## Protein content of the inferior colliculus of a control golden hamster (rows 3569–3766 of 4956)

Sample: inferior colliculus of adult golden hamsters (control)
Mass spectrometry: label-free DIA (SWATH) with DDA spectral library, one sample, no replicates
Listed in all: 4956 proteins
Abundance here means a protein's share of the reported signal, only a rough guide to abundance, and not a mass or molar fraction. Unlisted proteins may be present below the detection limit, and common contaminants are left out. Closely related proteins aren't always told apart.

Rank	Gene or accession	Protein id	Protein	Amount (ppm)
3569	A0A3Q0CW32	A0A3Q0CW32		3.2
3570	Plppr2	A0A1U8C8X1	Phospholipid phosphatase-related protein type 2	3.2
3571	Ipcef1	A0A1U7Q8D7	interactor protein for cytohesin exchange factors 1 isoform X4	3.2
3572	Jmy	A0A1U7QE26	Junction-mediating and -regulatory protein	3.2
3573	A0A3Q0C9D0	A0A3Q0C9D0		3.2
3574	Cpeb4	A0A1U7QLP1	Cytoplasmic polyadenylation element-binding protein 4 isoform X1	3.2
3575	A0A1U7R9H3	A0A1U7R9H3		3.2
3576	A0A3Q0CK02	A0A3Q0CK02		3.2
3577	Gatb	A0A1U7QSV1	Glutamyl-tRNA(Gln) amidotransferase subunit B, mitochondrial	3.2
3578	Rpap3	A0A1U7QGS7	RNA polymerase II-associated protein 3	3.2
3579	Abcf3	A0A1U7QGD2	ATP-binding cassette sub-family F member 3	3.2
3580	Wdr91	A0A1U7QWG3	WD repeat-containing protein 91	3.2
3581	Dock10	A0A1U7QWM3	Dedicator of cytokinesis protein 10 isoform X10	3.2
3582	Cpne2	A0A1U7QQD7	Copine-2	3.2
3583	Arhgef17	A0A1U7QSX7	Rho guanine nucleotide exchange factor 17	3.2
3584	Kiaa1217	A0A1U8CEX9	Sickle tail protein homolog isoform X3	3.2
3585	Glrb	A0A1U7QWH2	Glycine receptor subunit beta	3.2
3586	Dnajb11	A0A1U7QRU3	DnaJ homolog subfamily B member 11	3.2
3587	Dnajc12	A0A1U8C0F2	DnaJ homolog subfamily C member 12	3.2
3588	Engase	A0A1U8BNZ1	mannosyl-glycoprotein endo-beta-N-acetylglucosaminidase	3.2
3589	LOC101828971	A0A1U7RGU5	Integrin-linked kinase-associated serine/threonine phosphatase 2C	3.2
3590	A0A3Q0CCN6	A0A3Q0CCN6		3.2
3591	A0A3Q0DAX4	A0A3Q0DAX4		3.2
3592	Mrrf	A0A1U7QZ14	Ribosome-recycling factor, mitochondrial	3.2
3593	A0A3Q0CUB8	A0A3Q0CUB8		3.2
3594	LOC101825530	A0A1U8CBW5	Neuroendocrine protein 7B2	3.2
3595	Fam234b	A0A1U7QFN9	Protein FAM234B isoform X2	3.1
3596	A0A1U7QR65	A0A1U7QR65		3.1
3597	Dnajc7	A0A1U7QWL1	DnaJ homolog subfamily C member 7	3.1
3598	Pik3r1	A0A1U7Q814	Phosphatidylinositol 3-kinase regulatory subunit alpha	3.1
3599	Eogt	A0A1U7Q6W7	EGF domain-specific O-linked N-acetylglucosamine transferase	3.1
3600	A0A3Q0CJE8	A0A3Q0CJE8		3.1
3601	A0A3Q0CG35	A0A3Q0CG35		3.1
3602	Trim9	A0A1U7QTP2	E3 ubiquitin-protein ligase TRIM9 isoform X6	3.1
3603	Sf3b6	A0A1U7QU13	Splicing factor 3B subunit 6	3.1
3604	A0A3Q0CW31	A0A3Q0CW31		3.1
3605	Prrt3	A0A1U8BEU3	Proline-rich Transmembrane protein 3	3.1
3606	Vps26c	A0A1U7R9T7	Vacuolar protein sorting-associated protein 26C	3.1
3607	Pikfyve	A0A1U7Q687	1-phosphatidylinositol 3-phosphate 5-kinase	3.1
3608	A0A3Q0CWK6	A0A3Q0CWK6		3.1
3609	Brinp1	A0A1U7QM67	BMP/retinoic acid-inducible neural-specific protein 1	3.1
3610	A0A3Q0D905	A0A3Q0D905		3.1
3611	A0A3Q0D3V0	A0A3Q0D3V0		3.1
3612	A0A3Q0CKR7	A0A3Q0CKR7		3.1
3613	A0A3Q0CH40	A0A3Q0CH40		3.1
3614	A0A3Q0CVA2	A0A3Q0CVA2		3.1
3615	Blvra	A0A1U7QBA3	Biliverdin reductase A	3.1
3616	Mrpl17	A0A1U7RJ69	Large ribosomal subunit protein bL17m	3.1
3617	A0A3Q0CT45	A0A3Q0CT45		3.1
3618	A0A1U7QY56	A0A1U7QY56		3
3619	Cpq	A0A1U7QQU4	Carboxypeptidase Q	3
3620	A0A3Q0D7J7	A0A3Q0D7J7		3
3621	Wrnip1	A0A1U7Q3R3	ATPase WRNIP1	3
3622	Capg	A0A1U7QSM1	Macrophage-capping protein	3
3623	A0A3Q0D2P0	A0A3Q0D2P0		3
3624	A0A1U8CSS8	A0A1U8CSS8		3
3625	A0A3Q0CPN4	A0A3Q0CPN4		3
3626	A0A1U7R300	A0A1U7R300		3
3627	A0A1U8CXB4	A0A1U8CXB4		3
3628	A0A1U8CMH0	A0A1U8CMH0		3
3629	A0A3Q0DGX9	A0A3Q0DGX9		3
3630	Cnot9	A0A1U7QM92	CCR4-NOT transcription complex subunit 9	3
3631	Trmu	A0A1U7Q3X2	Mitochondrial tRNA-specific 2-thiouridylase 1	3
3632	Fgfr1op2	A0A1U7QFS2	FGFR1 oncogene partner 2 isoform X2	3
3633	Cfb	A0A1U7RGK9	Complement factor B	3
3634	Snrk	A0A1U8CGT3	SNF-related serine/threonine-protein kinase	3
3635	Rabl2b	A0A1U7Q403	Rab-like protein 2B isoform X4	3
3636	A0A1U7QXW8	A0A1U7QXW8		3
3637	Pnn	A0A1U7QWH6	Pinin	3
3638	Rab11fip2	A0A1U7RBP2	Rab11 family-interacting protein 2	3
3639	Gpx3	A0A1U8BIS9	Glutathione peroxidase	3
3640	Eri3	A0A1U7R1V3	ERI1 exoribonuclease 3	3
3641	CUNH19orf12	A0A1U8CCY5	Protein C19orf12 homolog isoform X2	3
3642	ENTPD5	Q9QYC8	Ectonucleoside triphosphate diphosphohydrolase 5	3
3643	Ttyh2	A0A1U7QNU1	Protein tweety homolog	3
3644	A0A3Q0D4F1	A0A3Q0D4F1		3
3645	LOC101831493	A0A1U7QU55	C-Maf-inducing protein	3
3646	Th	A0A1U7Q6H8	Tyrosine 3-monooxygenase	3
3647	A0A3Q0CZZ4	A0A3Q0CZZ4		3
3648	A0A3Q0DB38	A0A3Q0DB38		3
3649	Eef2k	A0A1U8C8M5	Eukaryotic elongation factor 2 kinase	3
3650	LOC101822554	A0A1U7QAT9	UDP-glucuronosyltransferase	3
3651	A0A3Q0DA51	A0A3Q0DA51		3
3652	Fmnl1	A0A1U8BNW5	Formin-like protein 1 isoform X8	3
3653	A0A3Q0CQ98	A0A3Q0CQ98		3
3654	A0A3Q0D4Z9	A0A3Q0D4Z9		3
3655	Ca3	A0A1U7Q9C2	Carbonic anhydrase	2.9
3656	Snw1	A0A1U7QZ16	SNW domain-containing protein 1	2.9
3657	Bckdk	A0A1U8BFU8	Protein-serine/threonine kinase	2.9
3658	Nup62	A0A1U7RDD5	Nuclear pore glycoprotein p62	2.9
3659	Adcy9	A0A1U7R639	Adenylate cyclase type 9	2.9
3660	A0A1U7QFE8	A0A1U7QFE8		2.9
3661	Ttc5	A0A1U7R4U3	Tetratricopeptide repeat protein 5	2.9
3662	A0A3Q0D7Z6	A0A3Q0D7Z6		2.9
3663	Fdft1	A0A1U7QJL7	Squalene synthase	2.9
3664	A0A3Q0CRT9	A0A3Q0CRT9		2.9
3665	Smc1a	A0A1U7R271	Structural maintenance of chromosomes protein	2.9
3666	Trappc5	A0A1U7R3U8	Trafficking protein particle complex subunit 5	2.9
3667	LOC101838805	A0A1U8CTV0	Myomegalin isoform X7	2.9
3668	Tmem132b	A0A1U7QK65	LOW QUALITY PROTEIN: transmembrane protein 132B	2.9
3669	Eef1aknmt	A0A1U7QRB1	eEF1A lysine and N-terminal methyltransferase	2.9
3670	A0A3Q0DA90	A0A3Q0DA90		2.9
3671	Nucb2	A0A1U7QVP5	Nucleobindin-2	2.9
3672	Rimkla	A0A1U7RBV6	N-acetylaspartylglutamate synthase	2.9
3673	A0A1U7R3X1	A0A1U7R3X1		2.9
3674	A0A3Q0CHZ2	A0A3Q0CHZ2		2.9
3675	Epha4	A0A1U7QEB1	receptor protein-tyrosine kinase	2.9
3676	Tbl1xr1	A0A1U7R4X6	F-box-like/WD repeat-containing protein TBL1XR1	2.9
3677	A0A3Q0D567	A0A3Q0D567		2.8
3678	A0A1U7QXS0	A0A1U7QXS0		2.8
3679	Pcdh10	A0A1U7QCW6	LOW QUALITY PROTEIN: protocadherin-10	2.8
3680	A0A3Q0D6D2	A0A3Q0D6D2		2.8
3681	Dhrs7b	A0A1U7Q8J6	Dehydrogenase/reductase SDR family member 7B	2.8
3682	A0A3Q0CYT7	A0A3Q0CYT7		2.8
3683	Cnot7	A0A1U8BFK6	poly(A)-specific ribonuclease	2.8
3684	Rras	A0A1U7RAP6	Ras-related protein R-Ras	2.8
3685	Gemin5	A0A1U7Q8S2	Gem-associated protein 5	2.8
3686	LOC101832360	A0A1U7QND3	Histone H1.10	2.8
3687	Itga3	A0A1U7QC50	Integrin alpha-3	2.8
3688	A0A3Q0CDR2	A0A3Q0CDR2		2.8
3689	Cd151	A0A1U7Q6J3	Tetraspanin	2.8
3690	Ncoa7	A0A1U7Q883	Nuclear receptor coactivator 7 isoform X1	2.8
3691	A0A3Q0D8R0	A0A3Q0D8R0		2.8
3692	Aasdhppt	A0A1U7R161	L-aminoadipate-semialdehyde dehydrogenase-phosphopantetheinyl transferase	2.8
3693	Mtr	A0A1U8C3I1	Methionine synthase	2.8
3694	Gramd4	A0A1U7QJ20	GRAM domain-containing protein 4	2.8
3695	Tm9sf3	A0A1U7Q4M1	Transmembrane 9 superfamily member	2.8
3696	Edil3	A0A1U7QE44	EGF-like repeat and discoidin I-like domain-containing protein 3	2.8
3697	A0A3Q0CUT7	A0A3Q0CUT7		2.8
3698	Syt5	A0A1U7RCC3	Synaptotagmin-5	2.8
3699	Spock1	A0A1U7QSV9	Testican-1	2.8
3700	A0A3Q0CCY2	A0A3Q0CCY2		2.8
3701	Sugct	A0A1U7QPF1	Succinyl-CoA:glutarate CoA-transferase	2.8
3702	Pdlim3	A0A1U7Q7H0	PDZ and LIM domain protein 3	2.8
3703	Ano10	A0A1U7QWA8	Anoctamin	2.8
3704	Efl1	A0A1U7QFF9	Elongation factor-like GTPase 1	2.8
3705	Cstf3	A0A1U8CEH9	Cleavage stimulation factor subunit 3	2.8
3706	A0A3Q0CYJ3	A0A3Q0CYJ3		2.8
3707	Far1	A0A1U7QVQ3	Fatty acyl-CoA reductase	2.8
3708	A0A3Q0DGG2	A0A3Q0DGG2		2.8
3709	Slc12a4	A0A1U7QCU4	Solute carrier family 12 member 4 isoform X1	2.8
3710	Phactr1	A0A1U7Q8U2	Phosphatase and actin regulator	2.8
3711	Snrpa	A0A1U7QV30	U1 small nuclear ribonucleoprotein A	2.8
3712	Polr2i	A0A1U7R6C8	DNA-directed RNA polymerase subunit	2.8
3713	A0A3Q0D0H2	A0A3Q0D0H2		2.8
3714	Dstyk	A0A1U7RF22	Dual serine/threonine and tyrosine protein kinase	2.7
3715	Pik3ca	A0A1U8BMD4	Phosphatidylinositol 4,5-bisphosphate 3-kinase catalytic subunit alpha isoform	2.7
3716	Pusl1	A0A1U8CIF5	tRNA pseudouridine synthase	2.7
3717	A0A3Q0CCV6	A0A3Q0CCV6		2.7
3718	Thg1l	A0A1U7QGT9	tRNA(His) guanylyltransferase	2.7
3719	Syap1	A0A1U7Q9Z8	Synapse-associated protein 1	2.7
3720	Lpcat4	A0A1U7Q347	Lysophospholipid acyltransferase LPCAT4	2.7
3721	Eif1b	A0A1U7QZC2	Eukaryotic translation initiation factor 1b	2.7
3722	A0A1U8BFV6	A0A1U8BFV6		2.7
3723	A0A3Q0CPZ1	A0A3Q0CPZ1		2.7
3724	Rhbdl3	A0A3Q0D256	rhomboid protease	2.7
3725	LOC101822805	A0A1U8D2I3	Regulator of G-protein signaling 7-binding protein isoform X3	2.7
3726	eif2ak2	F6MF66	Interferon-induced, double-stranded RNA-activated protein kinase	2.7
3727	Vps28	A0A1U7R2D9	Vacuolar protein sorting-associated protein 28 homolog	2.7
3728	A0A1U7Q2W2	A0A1U7Q2W2		2.7
3729	Prpf6	A0A1U7QTX8	Pre-mRNA-processing factor 6	2.7
3730	A0A3Q0CUZ0	A0A3Q0CUZ0		2.7
3731	A0A1U7QK67	A0A1U7QK67		2.7
3732	Apoc3	A0A1U7QK70	Apolipoprotein C-III	2.7
3733	LOC101825367	A0A1U7QF93	Methylthioribulose-1-phosphate dehydratase	2.7
3734	Kazn	A0A1U7QUG0	Kazrin isoform X2	2.7
3735	Mrpl15	A0A1U7R4W6	Large ribosomal subunit protein uL15m	2.7
3736	Abl1	A0A1U7R1K5	Tyrosine-protein kinase	2.7
3737	Kcnd2	A0A1U7QS64	A-type voltage-gated potassium channel KCND2	2.7
3738	A0A1U8CXI0	A0A1U8CXI0		2.7
3739	Gosr1	A0A1U7Q887	Golgi SNAP receptor complex member 1	2.7
3740	A0A1U8C269	A0A1U8C269		2.7
3741	Ccs	A0A1U7Q4Z1	Copper chaperone for superoxide dismutase	2.7
3742	Habp4	A0A1U7QSY8	Intracellular hyaluronan-binding protein 4	2.7
3743	Rock1	A0A1U7R0D3	Rho-associated protein kinase	2.7
3744	Washc3	A0A1U7Q4A4	WASH complex subunit 3	2.7
3745	Gar1	A0A1U8CRK3	H/ACA ribonucleoprotein complex subunit	2.7
3746	Gjc2	A0A1U7Q8L4	Gap junction protein	2.7
3747	Ankrd34b	A0A1U7QGP8	Ankyrin repeat domain-containing protein 34B	2.7
3748	A0A3Q0CVA7	A0A3Q0CVA7		2.7
3749	Cdk5r2	A0A1U7QED2	Cyclin-dependent kinase 5 activator	2.7
3750	A0A3Q0D5S6	A0A3Q0D5S6		2.7
3751	Susd2	A0A1U7Q6F5	Sushi domain-containing protein 2 isoform X2	2.7
3752	Rbm10	A0A1U7RCC8	RNA-binding protein 10	2.7
3753	Apoa4	A0A1U7QMM4	Apolipoprotein A-IV	2.6
3754	Kng1	A0A1U7QDL3	Kininogen-1 isoform X1	2.6
3755	CD44	Q60522	CD44 antigen	2.6
3756	Caps	A0A1U8CC09	Calcyphosin	2.6
3757	Ddx23	A0A1U7Q412	Probable ATP-dependent RNA helicase DDX23	2.6
3758	A0A1U8BKE6	A0A1U8BKE6		2.6
3759	Pex11b	A0A1U7R2C7	Peroxisomal membrane protein 11B isoform X2	2.6
3760	A0A3Q0CRL9	A0A3Q0CRL9		2.6
3761	A0A3Q0CS01	A0A3Q0CS01		2.6
3762	A0A3Q0D199	A0A3Q0D199		2.6
3763	CUNHXorf40B	A0A1U8CZS9	Protein EOLA2	2.6
3764	A0A1U7QJ66	A0A1U7QJ66		2.6
3765	Mid1ip1	A0A1U7QTL4	Mid1-interacting protein 1	2.6
3766	A0A3Q0CBM5	A0A3Q0CBM5		2.6